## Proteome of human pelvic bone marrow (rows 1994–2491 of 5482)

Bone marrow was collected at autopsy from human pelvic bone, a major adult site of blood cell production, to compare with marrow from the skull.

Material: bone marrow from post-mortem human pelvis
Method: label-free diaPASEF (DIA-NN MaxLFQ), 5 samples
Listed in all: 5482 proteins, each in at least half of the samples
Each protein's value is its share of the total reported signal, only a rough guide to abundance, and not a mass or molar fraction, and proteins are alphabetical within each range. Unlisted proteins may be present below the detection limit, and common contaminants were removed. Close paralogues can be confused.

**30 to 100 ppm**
Gene name,Protein
ABCB7,"Iron-sulfur clusters transporter ABCB7, mitochondrial"
ABCD3,ATP-binding cassette sub-family D member 3
ACAD9,"Complex I assembly factor ACAD9, mitochondrial"
ACIN1,Apoptotic chromatin condensation inducer in the nucleus
ACOT9,"Acyl-coenzyme A thioesterase 9, mitochondrial"
ACP2,Lysosomal acid phosphatase
ACP3,Prostatic acid phosphatase
ADNP,Activity-dependent neuroprotector homeobox protein
AFM,Afamin
AGO2,Protein argonaute-2
AGPAT5,1-acyl-sn-glycerol-3-phosphate acyltransferase epsilon
AIF1,Allograft inflammatory factor 1
AIMP1,Aminoacyl tRNA synthase complex-interacting multifunctional protein 1
AKR7A2,Aflatoxin B1 aldehyde reductase member 2
ALDH1B1,"Aldehyde dehydrogenase X, mitochondrial"
ALDH1L2,Mitochondrial 10-formyltetrahydrofolate dehydrogenase
ALDH5A1,"Succinate-semialdehyde dehydrogenase, mitochondrial"
ALDH7A1,Alpha-aminoadipic semialdehyde dehydrogenase
ALDOC,Fructose-bisphosphate aldolase C
ANKS1A,Ankyrin repeat and SAM domain-containing protein 1A
APCS,Serum amyloid P-component
APOA2,Apolipoprotein A-II
APOL3,Apolipoprotein L3
APP,Amyloid-beta precursor protein
ARFIP1,Arfaptin-1
ARHGAP15,Rho GTPase-activating protein 15
ARHGAP18,Rho GTPase-activating protein 18
ARHGAP4,Rho GTPase-activating protein 4
ARSB,Arylsulfatase B
ASAP1,"Arf-GAP with SH3 domain, ANK repeat and PH domain-containing protein 1"
ASL,Argininosuccinate lyase
ASS1,Argininosuccinate synthase
ATAD3A,ATPase family AAA domain-containing protein 3A
ATG16L1,Autophagy-related protein 16-1
ATP11B,Phospholipid-transporting ATPase IF
ATP13A1,Endoplasmic reticulum transmembrane helix translocase
ATP6V1F,V-type proton ATPase subunit F
B4GALT1,"Beta-1,4-galactosyltransferase 1"
BCAP29,B-cell receptor-associated protein 29
BCHE,Cholinesterase
BCL2L11,Bcl-2-like protein 11
BIN2,Bridging integrator 2
BOLA2,BolA-like protein 2
BPNT1,"3'(2'),5'-bisphosphate nucleotidase 1"
BRAF,Serine/threonine-protein kinase B-raf
BSDC1,BSD domain-containing protein 1
BTF3,Transcription factor BTF3
BUB3,Mitotic checkpoint protein BUB3
BZW2,eIF5-mimic protein 1
C2,Complement C2
C5,Complement C5
CALU,Calumenin
CAPG,Macrophage-capping protein
CARM1,Histone-arginine methyltransferase CARM1
CASP1,Caspase-1
CAST,Calpastatin
CAVIN1,Caveolae-associated protein 1
CBFB,Core-binding factor subunit beta
CCAR1,Cell division cycle and apoptosis regulator protein 1
CCDC174,Coiled-coil domain-containing protein 174
CCDC22,Coiled-coil domain-containing protein 22
CCDC47,PAT complex subunit CCDC47
CCDC88A,Girdin
CCDC88B,Coiled-coil domain-containing protein 88B
CD2BP2,CD2 antigen cytoplasmic tail-binding protein 2
CD44,CD44 antigen
CD74,HLA class II histocompatibility antigen gamma chain
CDK11B/CDK11A,Cyclin-dependent kinase 11B
CDK17,Cyclin-dependent kinase 17
CELF1,CUGBP Elav-like family member 1
CENPF,Centromere protein F
CEP128,Centrosomal protein of 128 kDa
CHD3/CHD4,Chromodomain-helicase-DNA-binding protein 3
CHD4,Chromodomain-helicase-DNA-binding protein 4
CHERP,Calcium homeostasis endoplasmic reticulum protein
CHMP1A,Charged multivesicular body protein 1a
CIAO1,Probable cytosolic iron-sulfur protein assembly protein CIAO1
CIP2A,Protein CIP2A
CIT,Citron Rho-interacting kinase
CKAP5,Cytoskeleton-associated protein 5
CLIC4,Chloride intracellular channel protein 4
CLTA,Clathrin light chain A
CMA1,Chymase
CNPY2,Protein canopy homolog 2
CNPY3,Protein canopy homolog 3
CNRIP1,CB1 cannabinoid receptor-interacting protein 1
COA3,"Cytochrome c oxidase assembly factor 3 homolog, mitochondrial"
COL2A1,Collagen alpha-1(II) chain
COL5A1,Collagen alpha-1(V) chain
COMT,Catechol O-methyltransferase
COPS3,COP9 signalosome complex subunit 3
COPS5,COP9 signalosome complex subunit 5
COPS6,COP9 signalosome complex subunit 6
COQ9,"Ubiquinone biosynthesis protein COQ9, mitochondrial"
CPSF1,Cleavage and polyadenylation specificity factor subunit 1
CPSF2,Cleavage and polyadenylation specificity factor subunit 2
CPSF3,Cleavage and polyadenylation specificity factor subunit 3
CPSF6,Cleavage and polyadenylation specificity factor subunit 6
CST3,Cystatin-C
CUL5,Cullin-5
CXCL12,Stromal cell-derived factor 1
CYB5B,Cytochrome b5 type B
DAAM1,Disheveled-associated activator of morphogenesis 1
DAG1,Dystroglycan 1
DARS2,"Aspartate--tRNA ligase, mitochondrial"
DBR1,Lariat debranching enzyme
DCUN1D1,DCN1-like protein 1
DDB2,DNA damage-binding protein 2
DDI2,Protein DDI1 homolog 2
DDX20,Probable ATP-dependent RNA helicase DDX20
DDX24,ATP-dependent RNA helicase DDX24
DDX39B,Spliceosome RNA helicase DDX39B
DDX6,Probable ATP-dependent RNA helicase DDX6
DIMT1,Dimethyladenosine transferase
DIP2B,Disco-interacting protein 2 homolog B
DIS3,Exosome complex exonuclease RRP44
DMD,Dystrophin
DNAJB1,DnaJ homolog subfamily B member 1
DNAJB2,DnaJ homolog subfamily B member 2
DNAJC7,DnaJ homolog subfamily C member 7
DNM1,Dynamin-1
DSTYK,Dual serine/threonine and tyrosine protein kinase
DYRK1A,Dual specificity tyrosine-phosphorylation-regulated kinase 1A
ECHDC1,Ethylmalonyl-CoA decarboxylase
EDC4,Enhancer of mRNA-decapping protein 4
EEF1E1,Eukaryotic translation elongation factor 1 epsilon-1
EIF2A,Eukaryotic translation initiation factor 2A
EIF2AK1,Eukaryotic translation initiation factor 2-alpha kinase 1
EIF5B,Eukaryotic translation initiation factor 5B
EIF6,Eukaryotic translation initiation factor 6
ELMO1,Engulfment and cell motility protein 1
ELP2,Elongator complex protein 2
EMILIN2,EMILIN-2
EMSY,BRCA2-interacting transcriptional repressor EMSY
ENY2,Transcription and mRNA export factor ENY2
EOGT,EGF domain-specific O-linked N-acetylglucosamine transferase
EP300/CREBBP,Histone acetyltransferase p300
EPPK1/PLEC,Epiplakin
ERAP2,Endoplasmic reticulum aminopeptidase 2
ERC1,ELKS/Rab6-interacting/CAST family member 1
ERGIC1,Endoplasmic reticulum-Golgi intermediate compartment protein 1
ERGIC3,Endoplasmic reticulum-Golgi intermediate compartment protein 3
ESYT2,Extended synaptotagmin-2
ETFDH,"Electron transfer flavoprotein-ubiquinone oxidoreductase, mitochondrial"
EXOC1,Exocyst complex component 1
EXOC4,Exocyst complex component 4
EXOSC1,Exosome complex component CSL4
EXOSC4,Exosome complex component RRP41
FAF1,FAS-associated factor 1
FAF2,FAS-associated factor 2
FAHD2A,"Oxaloacetate tautomerase FAHD2A, mitochondrial"
FAM3C,Protein FAM3C
FAM98B,Protein FAM98B
FBXO3,F-box only protein 3
FDPS,Farnesyl pyrophosphate synthase
FKBP8,Peptidyl-prolyl cis-trans isomerase FKBP8
FLAD1,FAD synthase
FN3K,Fructosamine-3-kinase
FNTA,Protein farnesyltransferase/geranylgeranyltransferase type-1 subunit alpha
FOLR2,Folate receptor beta
FXR1,RNA-binding protein FXR1
GABARAPL2,Gamma-aminobutyric acid receptor-associated protein-like 2
GALK2,N-acetylgalactosamine kinase
GATC,"Glutamyl-tRNA(Gln) amidotransferase subunit C, mitochondrial"
GEMIN5,Gem-associated protein 5
GFPT1,Glutamine--fructose-6-phosphate aminotransferase [isomerizing] 1
GLRX3,Glutaredoxin-3
GLUL,Glutamine synthetase
GM2A,Ganglioside GM2 activator
GNA13,Guanine nucleotide-binding protein subunit alpha-13
GNAI3,Guanine nucleotide-binding protein G(i) subunit alpha-3
GNG12,Guanine nucleotide-binding protein G(I)/G(S)/G(O) subunit gamma-12
GNL2,Nucleolar GTP-binding protein 2
GP1BA,Platelet glycoprotein Ib alpha chain
GP1BB,Platelet glycoprotein Ib beta chain
GP9,Platelet glycoprotein IX
GPAA1,GPI-anchor transamidase component GPAA1
GRAMD4,GRAM domain-containing protein 4
GRHPR,Glyoxylate reductase/hydroxypyruvate reductase
GRK6,G protein-coupled receptor kinase 6
GRPEL1,"GrpE protein homolog 1, mitochondrial"
GSTT1,Glutathione S-transferase theta-1
GTF2F2,General transcription factor IIF subunit 2
GTPBP1,GTP-binding protein 1
GZMK,Granzyme K
H1-1,Histone H1.1
HBE1,Hemoglobin subunit epsilon
HBQ1,Hemoglobin subunit theta-1
HBS1L,HBS1-like protein
HCK,Tyrosine-protein kinase HCK
HDHD3,Haloacid dehalogenase-like hydrolase domain-containing protein 3
HDHD5,Haloacid dehalogenase-like hydrolase domain-containing 5
HECTD1,E3 ubiquitin-protein ligase HECTD1
HGS,Hepatocyte growth factor-regulated tyrosine kinase substrate
HIP1R,Huntingtin-interacting protein 1-related protein
HLA-DPA1,"HLA class II histocompatibility antigen, DP alpha 1 chain"
HNRNPH1,Heterogeneous nuclear ribonucleoprotein H
HRG,Histidine-rich glycoprotein
HSD17B12,Very-long-chain 3-oxoacyl-CoA reductase
HSPA4,Heat shock 70 kDa protein 4
HSPB6,Heat shock protein beta-6
HTT,Huntingtin
IDH3B,"Isocitrate dehydrogenase [NAD] subunit beta, mitochondrial"
IFT27,Intraflagellar transport protein 27 homolog
IGKV4-1,Immunoglobulin kappa variable 4-1
IGLV9-49,Immunoglobulin lambda variable 9-49
IKBIP,Inhibitor of nuclear factor kappa-B kinase-interacting protein
IMPA1,Inositol monophosphatase 1
INTS1,Integrator complex subunit 1
IPO7,Importin-7
IRAK4,Interleukin-1 receptor-associated kinase 4
IRF2BP2,Interferon regulatory factor 2-binding protein 2
IRF9,Interferon regulatory factor 9
ISG20,Interferon-stimulated gene 20 kDa protein
IST1,IST1 homolog
ITGA1,Integrin alpha-1
ITGA9,Integrin alpha-9
JPH1,Junctophilin-1
KDM1A,Lysine-specific histone demethylase 1A
KIF20B,Kinesin-like protein KIF20B
KIF21B,Kinesin-like protein KIF21B
KIT,Mast/stem cell growth factor receptor Kit
KLHL40,Kelch-like protein 40
KPNA2,Importin subunit alpha-1
KYAT3,Kynurenine--oxoglutarate transaminase 3
LAMC1,Laminin subunit gamma-1
LAMTOR1,Ragulator complex protein LAMTOR1
LANCL2,LanC-like protein 2
LARP1B/LARP1,La-related protein 1B
LIG3,DNA ligase 3
LIN7C,Protein lin-7 homolog C
LNPEP,Leucyl-cystinyl aminopeptidase
LONP1,"Lon protease homolog, mitochondrial"
LSM8,U6 snRNA-associated Sm-like protein LSm8
LYPLA1,Acyl-protein thioesterase 1
M6PR,Cation-dependent mannose-6-phosphate receptor
MANF,Mesencephalic astrocyte-derived neurotrophic factor
MAP2K2,Dual specificity mitogen-activated protein kinase kinase 2
MCCC1,"Methylcrotonoyl-CoA carboxylase subunit alpha, mitochondrial"
MDN1,Midasin
MECR,"Enoyl-[acyl-carrier-protein] reductase, mitochondrial"
MED1,Mediator of RNA polymerase II transcription subunit 1
MESD,LRP chaperone MESD
METAP2,Methionine aminopeptidase 2
MGAM,Maltase-glucoamylase
Mgu,Uroporphyrinogen-III synthase
MKRN2,E3 ubiquitin-protein ligase makorin-2
MPHOSPH8,M-phase phosphoprotein 8
MPV17,Mitochondrial inner membrane protein Mpv17
MRPL11,Large ribosomal subunit protein uL11m
MRPL14,Large ribosomal subunit protein uL14m
MRPL24,Large ribosomal subunit protein uL24m
MRPL37,Large ribosomal subunit protein mL37
MRPL44,Large ribosomal subunit protein mL44
MRPS28,Small ribosomal subunit protein bS1m
MRPS5,Small ribosomal subunit protein uS5m
MRPS6,Small ribosomal subunit protein bS6m
MRRF,"Ribosome-recycling factor, mitochondrial"
MRTFA,Myocardin-related transcription factor A
MT-ND2,NADH-ubiquinone oxidoreductase chain 2
MTMR6,"Phosphatidylinositol-3,5-bisphosphate 3-phosphatase MTMR6"
MTREX,Exosome RNA helicase MTR4
MTX1,Metaxin-1
MYADM,Myeloid-associated differentiation marker
MYCBP,c-Myc-binding protein
MYH2,Myosin-2
MYH8,Myosin-8
MYO1D,Unconventional myosin-Id
NAA10,N-alpha-acetyltransferase 10
NADSYN1,Glutamine-dependent NAD(+) synthetase
NAP1L1,Nucleosome assembly protein 1-like 1
NCAPG,Condensin complex subunit 3
NCAPH,Condensin complex subunit 2
NCBP1,Nuclear cap-binding protein subunit 1
NCKAP1L,Nck-associated protein 1-like
NDST2,Bifunctional heparan sulfate N-deacetylase/N-sulfotransferase 2
NDUFA2,NADH dehydrogenase [ubiquinone] 1 alpha subcomplex subunit 2
NDUFAF7,"Protein arginine methyltransferase NDUFAF7, mitochondrial"
NDUFC2,NADH dehydrogenase [ubiquinone] 1 subunit C2
NDUFS5,NADH dehydrogenase [ubiquinone] iron-sulfur protein 5
NECAP2,Adaptin ear-binding coat-associated protein 2
NFKB1,Nuclear factor NF-kappa-B p105 subunit
NHLRC3,NHL repeat-containing protein 3
NIBAN2,Protein Niban 2
NIT1,Deaminated glutathione amidase
NLRX1,NLR family member X1
NME3,Nucleoside diphosphate kinase 3
NRBF2,Nuclear receptor-binding factor 2
NUCB1,Nucleobindin-1
NUDC,Nuclear migration protein nudC
NUP107,Nuclear pore complex protein Nup107
NUP160,Nuclear pore complex protein Nup160
NUP85,Nuclear pore complex protein Nup85
OAS3,2'-5'-oligoadenylate synthase 3
OCIAD1,OCIA domain-containing protein 1
PABPN1,Polyadenylate-binding protein 2
PACS1,Phosphofurin acidic cluster sorting protein 1
PACSIN2,Protein kinase C and casein kinase substrate in neurons protein 2
PAK2,Serine/threonine-protein kinase PAK 2
PCBP2,Poly(rC)-binding protein 2
PCCB,"Propionyl-CoA carboxylase beta chain, mitochondrial"
PCK2,"Phosphoenolpyruvate carboxykinase [GTP], mitochondrial"
PCYT1A,Choline-phosphate cytidylyltransferase A
PDP1,"[Pyruvate dehydrogenase [acetyl-transferring]]-phosphatase 1, mitochondrial"
PECAM1,Platelet endothelial cell adhesion molecule
PEF1,Peflin
PES1,Pescadillo homolog
PFDN5,Prefoldin subunit 5
PFKM,"ATP-dependent 6-phosphofructokinase, muscle type"
PFKP,"ATP-dependent 6-phosphofructokinase, platelet type"
PGM2L1,"Glucose 1,6-bisphosphate synthase"
PHOSPHO1,Phosphoethanolamine/phosphocholine phosphatase
PIKFYVE,1-phosphatidylinositol 3-phosphate 5-kinase
PKN1,Serine/threonine-protein kinase N1
PLBD1,Phospholipase B-like 1
PLCG2,"1-phosphatidylinositol 4,5-bisphosphate phosphodiesterase gamma-2"
PLEKHO2,Pleckstrin homology domain-containing family O member 2
POGLUT3,Protein O-glucosyltransferase 3
POLD1,DNA polymerase delta catalytic subunit
POLDIP2,Polymerase delta-interacting protein 2
POLDIP3,Polymerase delta-interacting protein 3
POLR2I,DNA-directed RNA polymerase II subunit RPB9
PPA2,"Inorganic pyrophosphatase 2, mitochondrial"
PPIL4,Peptidyl-prolyl cis-trans isomerase-like 4
PPP1CB,Serine/threonine-protein phosphatase PP1-beta catalytic subunit
PREP,Prolyl endopeptidase
PRKAA1,5'-AMP-activated protein kinase catalytic subunit alpha-1
PRKAR2B,cAMP-dependent protein kinase type II-beta regulatory subunit
PRPSAP2,Phosphoribosyl pyrophosphate synthase-associated protein 2
PSMB10,Proteasome subunit beta type-10
PSMB3,Proteasome subunit beta type-3
PSMB5,Proteasome subunit beta type-5
PSMB7,Proteasome subunit beta type-7
PSMF1,Proteasome inhibitor PI31 subunit
PTER,N-acetyltaurine hydrolase
PTK2,Focal adhesion kinase 1
PTPN23,Tyrosine-protein phosphatase non-receptor type 23
PUF60,Poly(U)-binding-splicing factor PUF60
PUM1,Pumilio homolog 1
PUM2,Pumilio homolog 2
PUS1,Pseudouridylate synthase 1 homolog
PUS7,Pseudouridylate synthase 7 homolog
PXN,Paxillin
QDPR,Dihydropteridine reductase
QRICH1,Transcriptional regulator QRICH1
RAB18,Ras-related protein Rab-18
RAB27B,Ras-related protein Rab-27B
RAB3GAP2,Rab3 GTPase-activating protein non-catalytic subunit
RAB3IL1,Guanine nucleotide exchange factor for Rab-3A
RABGAP1L,Rab GTPase-activating protein 1-like
RAD1,Cell cycle checkpoint protein RAD1
RAD17,Cell cycle checkpoint protein RAD17
RAD23A,UV excision repair protein RAD23 homolog A
RALB,Ras-related protein Ral-B
RALGAPB,Ral GTPase-activating protein subunit beta
RANBP3,Ran-binding protein 3
RANBP9,Ran-binding protein 9
RAP2C,Ras-related protein Rap-2c
RASSF2,Ras association domain-containing protein 2
RAVER1,Ribonucleoprotein PTB-binding 1
RBM10,RNA-binding protein 10
RBM12,RNA-binding protein 12
RCOR3/RCOR1,REST corepressor 3
RDH14,Retinol dehydrogenase 14
REEP4,Receptor expression-enhancing protein 4
RGS19,Regulator of G-protein signaling 19
RHOT1,Mitochondrial Rho GTPase 1
RIC8A,Chaperone Ric-8A
RNF123,E3 ubiquitin-protein ligase RNF123
RNPS1,RNA-binding protein with serine-rich domain 1
ROCK1,Rho-associated protein kinase 1
RP2,Protein XRP2
RPA2,Replication protein A 32 kDa subunit
RPP25L,Ribonuclease P protein subunit p25-like protein
RPS6KA3,Ribosomal protein S6 kinase alpha-3
RRP1,Ribosomal RNA processing protein 1 homolog A
RTRAF,"RNA transcription, translation and transport factor protein"
S100A13,Protein S100-A13
SAMD1,Sterile alpha motif domain-containing protein 1
SDSL,Serine dehydratase-like
SEC14L2,SEC14-like protein 2
SEC24B,Protein transport protein Sec24B
SEC61A1,Protein transport protein Sec61 subunit alpha isoform 1
SEPTIN2,Septin-2
SEPTIN5,Septin-5
SEPTIN9,Septin-9
SERPINA4,Kallistatin
SERPINF1,Pigment epithelium-derived factor
SERPINF2,Alpha-2-antiplasmin
SETDB1,Histone-lysine N-methyltransferase SETDB1
SF3B5,Splicing factor 3B subunit 5
SGTA,Small glutamine-rich tetratricopeptide repeat-containing protein alpha
SH3GLB1,Endophilin-B1
SHOC2,Leucine-rich repeat protein SHOC-2
SIAE,Sialate O-acetylesterase
SIGMAR1,Sigma non-opioid intracellular receptor 1
SKP1,S-phase kinase-associated protein 1
SMAP2,Stromal membrane-associated protein 2
SMARCA4,SWI/SNF-related matrix-associated actin-dependent regulator of chromatin subfamily A member 4
SMARCC1,SWI/SNF complex subunit SMARCC1
SNRNP40,U5 small nuclear ribonucleoprotein 40 kDa protein
SNRPA,U1 small nuclear ribonucleoprotein A
SNRPE,Small nuclear ribonucleoprotein E
SNU13,NHP2-like protein 1
SNX15,Sorting nexin-15
SNX18,Sorting nexin-18
SNX27,Sorting nexin-27
SNX8,Sorting nexin-8
SORD,Sorbitol dehydrogenase
SPAG9,C-Jun-amino-terminal kinase-interacting protein 4
SPCS3,Signal peptidase complex subunit 3
SPI1,Transcription factor PU.1
SRP54,Signal recognition particle subunit SRP54
SRPRB,Signal recognition particle receptor subunit beta
SRRM2,Serine/arginine repetitive matrix protein 2
STK4,Serine/threonine-protein kinase 4
STRAP,Serine-threonine kinase receptor-associated protein
STRN3,Striatin-3
STRN4,Striatin-4
STX11,Syntaxin-11
STX17,Syntaxin-17
STX5,Syntaxin-5
SUV39H1,Histone-lysine N-methyltransferase SUV39H1
SYNCRIP,Heterogeneous nuclear ribonucleoprotein Q
SYNE2,Nesprin-2
SYNGR2,Synaptogyrin-2
SYTL1,Synaptotagmin-like protein 1
TARDBP,TAR DNA-binding protein 43
TBC1D15,TBC1 domain family member 15
TBC1D24,TBC1 domain family member 24
TCEA1,Transcription elongation factor A protein 1
TECR,Very-long-chain enoyl-CoA reductase
TERF2IP,Telomeric repeat-binding factor 2-interacting protein 1
TFG,Protein TFG
THOC3,THO complex subunit 3
TIA1,Cytotoxic granule associated RNA binding protein TIA1
TIMM8B,Mitochondrial import inner membrane translocase subunit Tim8 B
TIPRL,TIP41-like protein
TLN2,Talin-2
TM9SF2,Transmembrane 9 superfamily member 2
TMCC2,Transmembrane and coiled-coil domains protein 2
TMPO,"Lamina-associated polypeptide 2, isoform alpha"
TNFAIP2,Tumor necrosis factor alpha-induced protein 2
TNNI1,"Troponin I, slow skeletal muscle"
TNXB,Tenascin-X
TONSL,Tonsoku-like protein
TRAPPC8,Trafficking protein particle complex subunit 8
TRIM21,E3 ubiquitin-protein ligase TRIM21
TRIM25,E3 ubiquitin/ISG15 ligase TRIM25
TRIM5,Tripartite motif-containing protein 5
TRMT10C,tRNA methyltransferase 10 homolog C
TRMT112,Multifunctional methyltransferase subunit TRM112-like protein
TRRAP,Transformation/transcription domain-associated protein
TSPAN14,Tetraspanin-14
TSTD1,Thiosulfate:glutathione sulfurtransferase
TTC1,Tetratricopeptide repeat protein 1
TTC27,Tetratricopeptide repeat protein 27
TUBB2A/TUBB2B,Tubulin beta-2A chain
TUBB6,Tubulin beta-6 chain
TUBG1,Tubulin gamma-1 chain
TUBGCP2,Gamma-tubulin complex component 2
TYMS,Thymidylate synthase
UBA2,SUMO-activating enzyme subunit 2
UBAC1,Ubiquitin-associated domain-containing protein 1
UBASH3B,Ubiquitin-associated and SH3 domain-containing protein B
UBQLN1,Ubiquilin-1
UFM1,Ubiquitin-fold modifier 1
UPF1,Regulator of nonsense transcripts 1
USO1,General vesicular transport factor p115
USP4,Ubiquitin carboxyl-terminal hydrolase 4
USP9X,Ubiquitin carboxyl-terminal hydrolase 9X
UTP11,Probable U3 small nucleolar RNA-associated protein 11
VAMP4,Vesicle-associated membrane protein 4
VAMP7,Vesicle-associated membrane protein 7
VCAN,Versican core protein
VCPIP1,Deubiquitinating protein VCPIP1
WASF2,Actin-binding protein WASF2
WASHC4,WASH complex subunit 4
WBP11,WW domain-binding protein 11
WDR18,WD repeat-containing protein 18
WDR26,WD repeat-containing protein 26
WDR37,WD repeat-containing protein 37
WDR91,WD repeat-containing protein 91
WNK1,Serine/threonine-protein kinase WNK1
WRNIP1,ATPase WRNIP1
XAB2,Pre-mRNA-splicing factor SYF1
XPC,DNA repair protein complementing XP-C cells
XPNPEP1,Xaa-Pro aminopeptidase 1
YARS1,"Tyrosine--tRNA ligase, cytoplasmic"
YARS2,"Tyrosine--tRNA ligase, mitochondrial"
YBX3,Y-box-binding protein 3
YY1,Transcriptional repressor protein YY1
ZC3H13,Zinc finger CCCH domain-containing protein 13
ZC3H15,Zinc finger CCCH domain-containing protein 15
ZFR,Zinc finger RNA-binding protein
ZNF106,Zinc finger protein 106
ZNF22,Zinc finger protein 22
ZYX,Zyxin